**SAOUHSC_01728 (Bac_luciferase domain-containing protein) in Staphylococcus aureus [Q2FXV3]**

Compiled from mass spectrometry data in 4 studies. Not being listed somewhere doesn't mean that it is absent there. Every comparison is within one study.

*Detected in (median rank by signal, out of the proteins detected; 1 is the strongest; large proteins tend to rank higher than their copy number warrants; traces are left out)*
* cultured cells; #1000 of 1600 (1 study)

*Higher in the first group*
* 3.13 µM I16 vs DMSO, exponential phase [Staphylococcus aureus NCTC 8325 cultures in exponential growth phase]: 2× (n=3)
* 3.13 µM I16 vs DMSO, stationary phase [Staphylococcus aureus NCTC 8325 cultures in stationary growth phase]: 2× (n=3)

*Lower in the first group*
* A549 cell infection environment vs TSB medium [ciprofloxacin-sensitive Staphylococcus aureus (strain NCTC 8325 background)]: 1.6× (n=3)
* monensin-resistant mutant 2 vs susceptible parent strain [Staphylococcus aureus USA300 JE2 strains grown in Mueller-Hinton broth]: 2× (n=2)
* monensin-resistant mutant 3 vs susceptible parent strain [Staphylococcus aureus USA300 JE2 strains grown in Mueller-Hinton broth]: 1.8× (n=2)
* monensin-resistant mutant 4 vs susceptible parent strain [Staphylococcus aureus USA300 JE2 strains grown in Mueller-Hinton broth]: 2.3× (n=2)